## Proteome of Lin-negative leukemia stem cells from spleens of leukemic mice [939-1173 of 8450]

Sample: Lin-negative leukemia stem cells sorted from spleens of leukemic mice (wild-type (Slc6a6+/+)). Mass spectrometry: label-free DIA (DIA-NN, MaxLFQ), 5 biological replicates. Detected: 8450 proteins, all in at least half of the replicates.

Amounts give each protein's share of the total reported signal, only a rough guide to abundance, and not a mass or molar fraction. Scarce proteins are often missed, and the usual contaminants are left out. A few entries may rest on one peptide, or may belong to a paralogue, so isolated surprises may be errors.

939. Cnn2, Calponin-2 — 200 ppm
940. Pkn2, Serine/threonine-protein kinase N2 — 200 ppm
941. Mapk1, Mitogen-activated protein kinase 1 — 200 ppm
942. Lsm6, U6 snRNA-associated Sm-like protein LSm6 — 200 ppm
943. Ndufs5, NADH dehydrogenase [ubiquinone] iron-sulfur protein 5 — 200 ppm
944. Ndufs7, NADH dehydrogenase [ubiquinone] iron-sulfur protein 7, mitochondrial — 200 ppm
945. Dync1h1, Cytoplasmic dynein 1 heavy chain 1 — 200 ppm
946. Dpp3, Dipeptidyl peptidase 3 — 200 ppm
947. Ndufs3, NADH dehydrogenase [ubiquinone] iron-sulfur protein 3, mitochondrial — 200 ppm
948. H2ac21, Histone H2A type 2-B — 200 ppm
949. Hoxa9, Homeobox protein Hox-A9 — 190 ppm
950. Pdcd10, Programmed cell death protein 10 — 190 ppm
951. Dnajc11, DnaJ homolog subfamily C member 11 — 190 ppm
952. Chordc1, Cysteine and histidine-rich domain-containing protein 1 — 190 ppm
953. Nop10, H/ACA ribonucleoprotein complex subunit 3 — 190 ppm
954. Mtrex, Exosome RNA helicase MTR4 — 190 ppm
955. Naa10, N-alpha-acetyltransferase 10 — 190 ppm
956. Anp32e, Acidic leucine-rich nuclear phosphoprotein 32 family member E — 190 ppm
957. Myg1, MYG1 exonuclease — 190 ppm
958. Mrpl12, Large ribosomal subunit protein bL12m — 190 ppm
959. Nudcd2, NudC domain-containing protein 2 — 190 ppm
960. Pak2, Serine/threonine-protein kinase PAK 2 — 190 ppm
961. Chlsn, Cholesin — 190 ppm
962. Kdm1a, Lysine-specific histone demethylase 1A — 190 ppm
963. Tapbp, Tapasin — 190 ppm
964. Farsa, Phenylalanine--tRNA ligase alpha subunit — 190 ppm
965. Abcf1, ATP-binding cassette sub-family F member 1 — 190 ppm
966. Stt3a, Dolichyl-diphosphooligosaccharide--protein glycosyltransferase subunit STT3A — 190 ppm
967. Slc14a1, Urea transporter 1 — 190 ppm
968. Pgp, Glycerol-3-phosphate phosphatase — 190 ppm
969. Pds5a, Sister chromatid cohesion protein PDS5 homolog A — 190 ppm
970. Hmbs, Porphobilinogen deaminase — 190 ppm
971. Psmg1, Proteasome assembly chaperone 1 — 190 ppm
972. Dis3, Exosome complex exonuclease RRP44 — 190 ppm
973. Snx5, Sorting nexin-5 — 190 ppm
974. Mcts1, Malignant T-cell-amplified sequence 1 — 190 ppm
975. Stk24, Serine/threonine-protein kinase 24 — 190 ppm
976. Erp44, Endoplasmic reticulum resident protein 44 — 190 ppm
977. Arl8b, ADP-ribosylation factor-like protein 8B — 190 ppm
978. Smarca4, SWI/SNF-related matrix-associated actin-dependent regulator of chromatin subfamily A member 4 — 190 ppm
979. Clint1, Clathrin interactor 1 — 190 ppm
980. Acad9, Complex I assembly factor ACAD9, mitochondrial — 190 ppm
981. Thy1, Thy-1 membrane glycoprotein — 190 ppm
982. Cops6, COP9 signalosome complex subunit 6 — 190 ppm
983. Rdx, Radixin — 190 ppm
984. Fkbp8, Peptidyl-prolyl cis-trans isomerase FKBP8 — 190 ppm
985. Sod2, Superoxide dismutase [Mn], mitochondrial — 190 ppm
986. Spr, Sepiapterin reductase — 190 ppm
987. Uggt1, UDP-glucose:glycoprotein glucosyltransferase 1 — 190 ppm
988. Washc5, WASH complex subunit 5 — 190 ppm
989. Ebp, 3-beta-hydroxysteroid-Delta(8),Delta(7)-isomerase — 190 ppm
990. Suclg2, Succinate--CoA ligase [GDP-forming] subunit beta, mitochondrial — 190 ppm
991. Chchd2, Coiled-coil-helix-coiled-coil-helix domain-containing protein 2 — 190 ppm
992. Ube3a, Ubiquitin-protein ligase E3A — 190 ppm
993. Sdhb, Succinate dehydrogenase [ubiquinone] iron-sulfur subunit, mitochondrial — 190 ppm
994. Anxa11, Annexin A11 — 190 ppm
995. Prpf40a, Pre-mRNA-processing factor 40 homolog A — 190 ppm
996. Zer1, Protein zer-1 homolog — 180 ppm
997. Qdpr, Dihydropteridine reductase — 180 ppm
998. Echs1, Enoyl-CoA hydratase, mitochondrial — 180 ppm
999. Btk, Tyrosine-protein kinase BTK — 180 ppm
1000. Tubb6, Tubulin beta-6 chain — 180 ppm
1001. Snw1, SNW domain-containing protein 1 — 180 ppm
1002. Ddx46, Probable ATP-dependent RNA helicase DDX46 — 180 ppm
1003. Atp6v1a, V-type proton ATPase catalytic subunit A — 180 ppm
1004. Csk, Tyrosine-protein kinase CSK — 180 ppm
1005. Dock2, Dedicator of cytokinesis protein 2 — 180 ppm
1006. Nt5c3a, Cytosolic 5'-nucleotidase 3A — 180 ppm
1007. Manf, Mesencephalic astrocyte-derived neurotrophic factor — 180 ppm
1008. Safb2, Scaffold attachment factor B2 — 180 ppm
1009. Prpf38b, Pre-mRNA-splicing factor 38B — 180 ppm
1010. Larp1, La-related protein 1 — 180 ppm
1011. Mthfd2, Bifunctional methylenetetrahydrofolate dehydrogenase/cyclohydrolase, mitochondrial — 180 ppm
1012. Snrnp40, U5 small nuclear ribonucleoprotein 40 kDa protein — 180 ppm
1013. Galk1, Galactokinase — 180 ppm
1014. Nans, N-acetylneuraminate-9-phosphate synthase — 180 ppm
1015. Ahsg, Alpha-2-HS-glycoprotein — 180 ppm
1016. Nhp2, H/ACA ribonucleoprotein complex subunit 2 — 180 ppm
1017. Lcp2, Lymphocyte cytosolic protein 2 — 180 ppm
1018. Smc1a, Structural maintenance of chromosomes protein 1A — 180 ppm
1019. Chd4, Chromodomain-helicase-DNA-binding protein 4 — 180 ppm
1020. Dnajc13, DnaJ heat shock protein family (Hsp40) member C13 — 180 ppm
1021. Rfc4, Replication factor C subunit 4 — 180 ppm
1022. Eif2a, Eukaryotic translation initiation factor 2A — 180 ppm
1023. Ddx6, Probable ATP-dependent RNA helicase DDX6 — 180 ppm
1024. Fmnl1, Formin-like protein 1 — 180 ppm
1025. Psmb5, Proteasome subunit beta type-5 — 180 ppm
1026. Cndp2, Cytosolic non-specific dipeptidase — 180 ppm
1027. Srp14, Signal recognition particle 14 kDa protein — 180 ppm
1028. Ap2s1, AP-2 complex subunit sigma — 180 ppm
1029. Tsn, Translin — 180 ppm
1030. Pdap1, 28 kDa heat- and acid-stable phosphoprotein — 180 ppm
1031. Mapk15, Mitogen-activated protein kinase 15 — 180 ppm
1032. Tcerg1, Transcription elongation regulator 1 — 180 ppm
1033. Fkbp5, Peptidyl-prolyl cis-trans isomerase FKBP5 — 180 ppm
1034. Rab8b, Ras-related protein Rab-8B — 180 ppm
1035. Ddx42, ATP-dependent RNA helicase DDX42 — 180 ppm
1036. Tuba8, Tubulin alpha-8 chain — 180 ppm
1037. Gusb, Beta-glucuronidase — 180 ppm
1038. Atp2a3, Sarcoplasmic/endoplasmic reticulum calcium ATPase 3 — 180 ppm
1039. Dhfr, Dihydrofolate reductase — 180 ppm
1040. Atad2b, ATPase family, AAA domain-containing 2B — 180 ppm
1041. Atl3, Atlastin-3 — 180 ppm
1042. Psmg2, Proteasome assembly chaperone 2 — 180 ppm
1043. Rnmt, mRNA cap guanine-N(7) methyltransferase — 180 ppm
1044. Rrs1, Ribosome biogenesis regulatory protein homolog — 180 ppm
1045. Fkbp3, Peptidyl-prolyl cis-trans isomerase FKBP3 — 180 ppm
1046. Rpl7l1, Large ribosomal subunit protein uL30-like 1 — 180 ppm
1047. Pdcd4, Programmed cell death protein 4 — 170 ppm
1048. Rrp1, Ribosomal RNA processing protein 1 homolog A — 170 ppm
1049. Pfkp, ATP-dependent 6-phosphofructokinase, platelet type — 170 ppm
1050. Lamp2, Lysosome-associated membrane glycoprotein 2 — 170 ppm
1051. Ice1, Little elongation complex subunit 1 — 170 ppm
1052. Npc2, NPC intracellular cholesterol transporter 2 — 170 ppm
1053. Ppat, Amidophosphoribosyltransferase — 170 ppm
1054. Msh6, DNA mismatch repair protein Msh6 — 170 ppm
1055. Stoml2, Stomatin-like protein 2, mitochondrial — 170 ppm
1056. Them6, Protein THEM6 — 170 ppm
1057. Calu, Calumenin — 170 ppm
1058. Srp9, Signal recognition particle 9 kDa protein — 170 ppm
1059. Heatr1, HEAT repeat-containing protein 1 — 170 ppm
1060. Senp5, Sentrin-specific protease 5 — 170 ppm
1061. Akr1c13, Aldo-keto reductase family 1 member C13 — 170 ppm
1062. Rtn3, Reticulon-3 — 170 ppm
1063. Tmed2, Transmembrane emp24 domain-containing protein 2 — 170 ppm
1064. Comt, Catechol O-methyltransferase — 170 ppm
1065. Sar1b, Small COPII coat GTPase SAR1B — 170 ppm
1066. Bop1, Ribosome biogenesis protein BOP1 — 170 ppm
1067. C1d, Nuclear nucleic acid-binding protein C1D — 170 ppm
1068. Por, NADPH--cytochrome P450 reductase — 170 ppm
1069. Adnp, Activity-dependent neuroprotector homeobox protein — 170 ppm
1070. Was, Actin nucleation-promoting factor WAS — 170 ppm
1071. Pus7, Pseudouridylate synthase 7 homolog — 170 ppm
1072. Cnbp, CCHC-type zinc finger nucleic acid binding protein — 170 ppm
1073. Gorasp2, Golgi reassembly-stacking protein 2 — 170 ppm
1074. Polr2e, DNA-directed RNA polymerases I, II, and III subunit RPABC1 — 170 ppm
1075. Rrp1b, Ribosomal RNA processing protein 1 homolog B — 170 ppm
1076. Ripk3, Receptor-interacting serine/threonine-protein kinase 3 — 170 ppm
1077. Dnajc2, DnaJ homolog subfamily C member 2 — 170 ppm
1078. Prrc2c, Protein PRRC2C — 170 ppm
1079. Ssbp1, Single-stranded DNA-binding protein, mitochondrial — 170 ppm
1080. Prrc1, Protein PRRC1 — 170 ppm
1081. Phpt1, 14 kDa phosphohistidine phosphatase — 170 ppm
1082. Ncf1, Neutrophil cytosol factor 1 — 170 ppm
1083. Cox5b, Cytochrome c oxidase subunit 5B, mitochondrial — 170 ppm
1084. Nup210, Nuclear pore membrane glycoprotein 210 — 170 ppm
1085. Prmt5, Protein arginine N-methyltransferase 5 — 170 ppm
1086. Smap, Small acidic protein — 170 ppm
1087. Capns1, Calpain small subunit 1 — 170 ppm
1088. Sucla2, Succinate--CoA ligase [ADP-forming] subunit beta, mitochondrial — 170 ppm
1089. Rap1a, Ras-related protein Rap-1A — 170 ppm
1090. Ubn1, Ubinuclein-1 — 170 ppm
1091. Cbx1, Chromobox protein homolog 1 — 170 ppm
1092. Parvg, Gamma-parvin — 170 ppm
1093. Runx1, Runt-related transcription factor 1 — 170 ppm
1094. Hnrnpul1, Heterogeneous nuclear ribonucleoprotein U-like protein 1 — 170 ppm
1095. Polr2h, DNA-directed RNA polymerases I, II, and III subunit RPABC3 — 170 ppm
1096. Cfdp1, Craniofacial development protein 1 — 170 ppm
1097. Ndufb10, NADH dehydrogenase [ubiquinone] 1 beta subcomplex subunit 10 — 170 ppm
1098. Ndufb9, NADH dehydrogenase [ubiquinone] 1 beta subcomplex subunit 9 — 170 ppm
1099. Cops2, COP9 signalosome complex subunit 2 — 170 ppm
1100. Ncdn, Neurochondrin — 170 ppm
1101. G6pc3, Glucose-6-phosphatase 3 — 170 ppm
1102. Adi1, Acireductone dioxygenase — 170 ppm
1103. Csrp1, Cysteine and glycine-rich protein 1 — 170 ppm
1104. Arhgef2, Rho guanine nucleotide exchange factor 2 — 170 ppm
1105. Zmpste24, CAAX prenyl protease 1 homolog — 170 ppm
1106. Glod4, Glyoxalase domain-containing protein 4 — 170 ppm
1107. Tmem43, Transmembrane protein 43 — 170 ppm
1108. Eif4g2, Eukaryotic translation initiation factor 4 gamma 2 — 170 ppm
1109. Ppp1r7, Protein phosphatase 1 regulatory subunit 7 — 170 ppm
1110. Anxa6, Annexin A6 — 170 ppm
1111. Mtnd5, NADH-ubiquinone oxidoreductase chain 5 — 170 ppm
1112. Ebna1bp2, Probable rRNA-processing protein EBP2 — 170 ppm
1113. Sap30bp, SAP30-binding protein — 170 ppm
1114. Tbca, Tubulin-specific chaperone A — 170 ppm
1115. Ptpa, Serine/threonine-protein phosphatase 2A activator — 170 ppm
1116. Sec23ip, SEC23-interacting protein — 170 ppm
1117. Ppp6r3, Serine/threonine-protein phosphatase 6 regulatory subunit 3 — 170 ppm
1118. Cdc5l, Cell division cycle 5-like protein — 160 ppm
1119. Qki, KH domain-containing RNA-binding protein QKI — 160 ppm
1120. Acadm, Medium-chain specific acyl-CoA dehydrogenase, mitochondrial — 160 ppm
1121. Oxsr1, Serine/threonine-protein kinase OSR1 — 160 ppm
1122. Thop1, Thimet oligopeptidase — 160 ppm
1123. Septin1, Septin-1 — 160 ppm
1124. Cyrib, CYFIP-related Rac1 interactor B — 160 ppm
1125. Cwc22, Pre-mRNA-splicing factor CWC22 homolog — 160 ppm
1126. Ide, Insulin-degrading enzyme — 160 ppm
1127. Ftsj3, pre-rRNA 2'-O-ribose RNA methyltransferase FTSJ3 — 160 ppm
1128. Me2, NAD-dependent malic enzyme, mitochondrial — 160 ppm
1129. Samhd1, Deoxynucleoside triphosphate triphosphohydrolase SAMHD1 — 160 ppm
1130. Gata1, Erythroid transcription factor — 160 ppm
1131. Cyb5a, Cytochrome b5 — 160 ppm
1132. Cdk2, Cyclin-dependent kinase 2 — 160 ppm
1133. Plpbp, Pyridoxal phosphate homeostasis protein — 160 ppm
1134. B2m, Beta-2-microglobulin — 160 ppm
1135. Rpf2, Ribosome production factor 2 homolog — 160 ppm
1136. Atox1, Copper transport protein ATOX1 — 160 ppm
1137. Pnn, Pinin — 160 ppm
1138. Ipo4, Importin-4 — 160 ppm
1139. Aimp2, Aminoacyl tRNA synthase complex-interacting multifunctional protein 2 — 160 ppm
1140. Rfc2, Replication factor C subunit 2 — 160 ppm
1141. Psmd4, 26S proteasome non-ATPase regulatory subunit 4 — 160 ppm
1142. Diaph1, Protein diaphanous homolog 1 — 160 ppm
1143. Atad1, Outer mitochondrial transmembrane helix translocase — 160 ppm
1144. Pla2g4a, Cytosolic phospholipase A2 — 160 ppm
1145. Elmo1, Engulfment and cell motility protein 1 — 160 ppm
1146. Dhrs1, Dehydrogenase/reductase SDR family member 1 — 160 ppm
1147. Serinc3, Serine incorporator 3 — 160 ppm
1148. Ndufv2, NADH dehydrogenase [ubiquinone] flavoprotein 2, mitochondrial — 160 ppm
1149. Lsm12, Protein LSM12 — 160 ppm
1150. Rhog, Rho-related GTP-binding protein RhoG — 160 ppm
1151. Sec31a, Protein transport protein Sec31A — 160 ppm
1152. Mdn1, Midasin — 160 ppm
1153. Lims1, LIM and senescent cell antigen-like-containing domain protein 1 — 160 ppm
1154. Gmfb, Glia maturation factor beta — 160 ppm
1155. Top2b, DNA topoisomerase 2-beta — 160 ppm
1156. Dnajc7, DnaJ homolog subfamily C member 7 — 160 ppm
1157. Smchd1, Structural maintenance of chromosomes flexible hinge domain-containing protein 1 — 160 ppm
1158. Strbp, Spermatid perinuclear RNA-binding protein — 160 ppm
1159. Pola1, DNA polymerase alpha catalytic subunit — 160 ppm
1160. Acot7, Cytosolic acyl coenzyme A thioester hydrolase — 160 ppm
1161. Sf1, Splicing factor 1 — 160 ppm
1162. Tpp2, Tripeptidyl-peptidase 2 — 160 ppm
1163. Uqcr10, Cytochrome b-c1 complex subunit 9 — 160 ppm
1164. Dgkz, Diacylglycerol kinase zeta — 160 ppm
1165. Ccar1, Cell division cycle and apoptosis regulator protein 1 — 160 ppm
1166. Muc13, Mucin-13 — 160 ppm
1167. Decr1, 2,4-dienoyl-CoA reductase [(3E)-enoyl-CoA-producing], mitochondrial — 160 ppm
1168. Ptgr3, Prostaglandin reductase-3 — 160 ppm
1169. Ndufa13, NADH dehydrogenase [ubiquinone] 1 alpha subcomplex subunit 13 — 160 ppm
1170. Ddx23, RNA helicase — 160 ppm
1171. Wars1, Tryptophan--tRNA ligase, cytoplasmic — 160 ppm
1172. Skic8, Superkiller complex protein 8 — 160 ppm
1173. Xrn2, 5'-3' exoribonuclease 2 — 160 ppm